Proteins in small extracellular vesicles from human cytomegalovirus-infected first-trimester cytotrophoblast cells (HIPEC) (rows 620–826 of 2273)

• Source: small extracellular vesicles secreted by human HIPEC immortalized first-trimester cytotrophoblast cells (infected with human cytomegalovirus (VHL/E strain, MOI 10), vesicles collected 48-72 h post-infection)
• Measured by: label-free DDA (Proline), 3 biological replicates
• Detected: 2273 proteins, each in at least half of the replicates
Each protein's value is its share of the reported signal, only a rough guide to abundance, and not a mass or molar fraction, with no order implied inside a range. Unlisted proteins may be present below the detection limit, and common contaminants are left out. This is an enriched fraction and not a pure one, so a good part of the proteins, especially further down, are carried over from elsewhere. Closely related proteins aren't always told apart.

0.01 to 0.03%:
Gene name	Protein id	Organism
ABCB1	P08183	Homo sapiens
ABCF1	Q8NE71	Homo sapiens
ADH5	P11766	Homo sapiens
AMY1A	AMY1_HUMAN	Homo sapiens
ANO6	Q4KMQ2	Homo sapiens
AP2A1	O95782	Homo sapiens
AP2S1	P53680	Homo sapiens
APMAP	Q9HDC9	Homo sapiens
ARL6IP5	O75915	Homo sapiens
ARPC1A	Q92747	Homo sapiens
ATP6V0D1	P61421	Homo sapiens
ATP6V1A	P38606	Homo sapiens
BAG6	P46379	Homo sapiens
BASP1	P80723	Homo sapiens
BIN1	O00499	Homo sapiens
BLMH	Q13867	Homo sapiens
C2CD2L	O14523	Homo sapiens
CAB39	Q9Y376	Homo sapiens
CACNA2D1	P54289	Homo sapiens
CAD	P27708	Homo sapiens
CAPG	P40121	Homo sapiens
CAPN1	P07384	Homo sapiens
CC2D1A	Q6P1N0	Homo sapiens
CD151	P48509	Homo sapiens
CDK4	P11802	Homo sapiens
CELF1	Q92879	Homo sapiens
CHMP1B	Q7LBR1	Homo sapiens
CKAP5	Q14008	Homo sapiens
CLTB	P09497	Homo sapiens
CMPK1	P30085	Homo sapiens
CNN3	Q15417	Homo sapiens
COL1A1	P02452	Homo sapiens
COPS4	Q9BT78	Homo sapiens
CPNE2	Q96FN4	Homo sapiens
CPNE8	Q86YQ8	Homo sapiens
CPSF6	Q16630	Homo sapiens
CRABP2	P29373	Homo sapiens
CSDE1	O75534	Homo sapiens
CSNK1A1	P48729	Homo sapiens
CSNK2B	P67870	Homo sapiens
CT2	QBK84381.1	Human betaherpesvirus 5
CTPS1	P17812	Homo sapiens
CYCS	P99999	Homo sapiens
DAG1	Q14118	Homo sapiens
DBN1	Q16643	Homo sapiens
DLG1	Q12959	Homo sapiens
DMD	P11532	Homo sapiens
DNAJC5	Q9H3Z4	Homo sapiens
DNM2	P50570	Homo sapiens
DPP3	Q9NY33	Homo sapiens
DSP	P15924	Homo sapiens
DYNC1I2	Q13409	Homo sapiens
DYNC1LI1	Q9Y6G9	Homo sapiens
EIF2S2	P20042	Homo sapiens
EIF3H	O15372	Homo sapiens
EIF4G1	Q04637	Homo sapiens
EIF5	P55010	Homo sapiens
EIF6	P56537	Homo sapiens
ERGIC1	Q969X5	Homo sapiens
ERP29	P30040	Homo sapiens
FBL	P22087	Homo sapiens
FBLN1	P23142	Homo sapiens
G3BP1	Q13283	Homo sapiens
G6PD	P11413	Homo sapiens
GART	P22102	Homo sapiens
GDI1	P31150	Homo sapiens
GLG1	Q92896	Homo sapiens
GM	QBK84361.1	Human betaherpesvirus 5
GPC6	Q9Y625	Homo sapiens
GPM6A	P51674	Homo sapiens
GSTM3	P21266	Homo sapiens
HARS	SYHC_HUMAN	Homo sapiens
HEBP1	Q9NRV9	Homo sapiens
HINT1	P49773	Homo sapiens
HNRNPUL2	Q1KMD3	Homo sapiens
HSPH1	Q92598	Homo sapiens
HUWE1	Q7Z6Z7	Homo sapiens
IDH2	P48735	Homo sapiens
ITGA2B	P08514	Homo sapiens
KHSRP	Q92945	Homo sapiens
KIRREL1	Q96J84	Homo sapiens
LAP3	P28838	Homo sapiens
LIMS1	P48059	Homo sapiens
LIN7C	Q9NUP9	Homo sapiens
LLGL1	Q15334	Homo sapiens
LOX	P28300	Homo sapiens
M6PR	P20645	Homo sapiens
MAPRE1	Q15691	Homo sapiens
MAT2A	P31153	Homo sapiens
MATR3	P43243	Homo sapiens
MCM5	P33992	Homo sapiens
MPZL1	O95297	Homo sapiens
MYH14	Q7Z406	Homo sapiens
MYL1	P05976	Homo sapiens
MYL12A	P19105	Homo sapiens
MYO18A	Q92614	Homo sapiens
MYO1D	O94832	Homo sapiens
NAA15	Q9BXJ9	Homo sapiens
NACA	E9PAV3	Homo sapiens
NAPA	P54920	Homo sapiens
NARS1	O43776	Homo sapiens
NEDD4L	Q96PU5	Homo sapiens
NPLOC4	Q8TAT6	Homo sapiens
NPTN	Q9Y639	Homo sapiens
NSF	P46459	Homo sapiens
NSFL1C	Q9UNZ2	Homo sapiens
NT5C2	P49902	Homo sapiens
NUDC	Q9Y266	Homo sapiens
NUTF2	P61970	Homo sapiens
NXN	Q6DKJ4	Homo sapiens
P4HA1	P13674	Homo sapiens
PAFAH1B2	P68402	Homo sapiens
PAIP1	Q9H074	Homo sapiens
PDIA6	Q15084	Homo sapiens
PDLIM5	Q96HC4	Homo sapiens
PEBP1	P30086	Homo sapiens
PFKL	P17858	Homo sapiens
PIN1	Q13526	Homo sapiens
PITPNB	P48739	Homo sapiens
PLS3	P13797	Homo sapiens
POR	P16435	Homo sapiens
PPA2	Q9H2U2	Homo sapiens
PPID	Q08752	Homo sapiens
PPIL1	Q9Y3C6	Homo sapiens
PPME1	Q9Y570	Homo sapiens
PPP1CA	P62136	Homo sapiens
PPP1CB	P62140	Homo sapiens
PPP1R12B	O60237	Homo sapiens
PRKAR1A	P10644	Homo sapiens
PRMT5	O14744	Homo sapiens
PRPS1	P60891	Homo sapiens
PSMB7	Q99436	Homo sapiens
PTBP1	P26599	Homo sapiens
PTPN11	Q06124	Homo sapiens
PTPRA	P18433	Homo sapiens
PURA	Q00577	Homo sapiens
QARS1	P47897	Homo sapiens
RAB21	Q9UL25	Homo sapiens
RAB5B	P61020	Homo sapiens
RAB6A	P20340	Homo sapiens
RAB8B	Q92930	Homo sapiens
RAP2C	Q9Y3L5	Homo sapiens
RBBP4	Q09028	Homo sapiens
RBBP7	Q16576	Homo sapiens
RBM8A	Q9Y5S9	Homo sapiens
RCC2	Q9P258	Homo sapiens
RHOC	P08134	Homo sapiens
RHOF	Q9HBH0	Homo sapiens
RP2	O75695	Homo sapiens
RPL18	Q07020	Homo sapiens
RPL32	P62910	Homo sapiens
RPN2	P04844	Homo sapiens
RPS15	P62841	Homo sapiens
RPS21	P63220	Homo sapiens
RPS24	P62847	Homo sapiens
RPS28	P62857	Homo sapiens
SACM1L	Q9NTJ5	Homo sapiens
SEC24C	P53992	Homo sapiens
SEC61A1	P61619	Homo sapiens
SEPTIN11	Q9NVA2	Homo sapiens
SEPTIN9	Q9UHD8	Homo sapiens
SERPINF1	P36955	Homo sapiens
SHISA4	Q96DD7	Homo sapiens
SLC1A5	Q15758	Homo sapiens
SLC38A1	Q9H2H9	Homo sapiens
SMC2	O95347	Homo sapiens
SMC3	Q9UQE7	Homo sapiens
SNAP23	O00161	Homo sapiens
SNRPD1	P62314	Homo sapiens
SNRPD3	P62318	Homo sapiens
SNX2	O60749	Homo sapiens
SPCS3	P61009	Homo sapiens
SRI	P30626	Homo sapiens
SRP72	O76094	Homo sapiens
SRSF1	Q07955	Homo sapiens
SRSF3	P84103	Homo sapiens
SSR4	P51571	Homo sapiens
SSRP1	Q08945	Homo sapiens
STAMBP	O95630	Homo sapiens
STK26	Q9P289	Homo sapiens
STOM	P27105	Homo sapiens
SUMO2	P61956	Homo sapiens
SURF4	O15260	Homo sapiens
TAOK1	Q7L7X3	Homo sapiens
TARDBP	Q13148	Homo sapiens
TFG	Q92734	Homo sapiens
TFRC	P02786	Homo sapiens
TJP1	Q07157	Homo sapiens
TM9SF3	Q9HD45	Homo sapiens
TMED4	Q7Z7H5	Homo sapiens
TMED7	Q9Y3B3	Homo sapiens
TNPO3	Q9Y5L0	Homo sapiens
TSN	Q15631	Homo sapiens
TSPAN9	O75954	Homo sapiens
TUBB1	Q9H4B7	Homo sapiens
TUBB2B	Q9BVA1	Homo sapiens
U2AF1	Q01081	Homo sapiens
U2AF2	P26368	Homo sapiens
UL16	QBK84369.1	Human betaherpesvirus 5
USP14	P54578	Homo sapiens
USP9X	Q93008	Homo sapiens
VAMP3	Q15836	Homo sapiens
VDAC3	Q9Y277	Homo sapiens
VPS25	Q9BRG1	Homo sapiens
VPS36	Q86VN1	Homo sapiens
WARS1	P23381	Homo sapiens
YKT6	O15498	Homo sapiens